# TCDM_01555, UDP-N-acetylglucosamine diphosphorylase, Trypanosoma cruzi

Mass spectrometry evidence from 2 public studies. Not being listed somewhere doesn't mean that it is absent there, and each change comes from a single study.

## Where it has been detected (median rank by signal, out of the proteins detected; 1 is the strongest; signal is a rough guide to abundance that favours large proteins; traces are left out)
cultured cells | rank 690 of 3400 (2 studies, 620 to 760)
cultured cells (Trypanosoma cruzi with Rattus norvegicus) | rank 910 of 3100 (1 study)

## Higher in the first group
Trypanosoma cruzi Sylvio X10 cell culture-derived trypomastigotes from infected H9-C2 cardiomyocyte cultures vs Trypanosoma cruzi Sylvio X10 epimastigotes from axenic culture | cell-derived trypomastigotes vs epimastigotes | 1.8× (n=4)